Equus caballus PALM, Paralemmin-1

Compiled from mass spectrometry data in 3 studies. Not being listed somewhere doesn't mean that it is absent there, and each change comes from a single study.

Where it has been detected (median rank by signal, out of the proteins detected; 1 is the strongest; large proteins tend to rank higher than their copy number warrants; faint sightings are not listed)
• endometrium [#690 of 2000 (1 study)]
• superficial digital flexor tendon [#1200 of 4600 (1 study)]
• deep digital flexor tendon [#1300 of 3900 (1 study)]
• common digital extensor tendon [#1500 of 3800 (1 study)]
• right atrium [#1700 of 3000 (1 study)]
• left atrium [#2000 of 3100 (1 study)]